Sus scrofa A0A8W4FLE1 (60S ribosomal protein L13a)

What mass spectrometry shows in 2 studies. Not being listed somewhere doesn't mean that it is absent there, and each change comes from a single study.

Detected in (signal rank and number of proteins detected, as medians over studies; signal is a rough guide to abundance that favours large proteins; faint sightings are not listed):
* lung | no. 530 of 6100 (1 study)
* liver | no. 560 of 1900 (1 study)

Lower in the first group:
* endpoint after lavage and harmful ventilation vs before injury [lung biopsies of anaesthetised Yorkshire pigs]: 4.1× (n=2)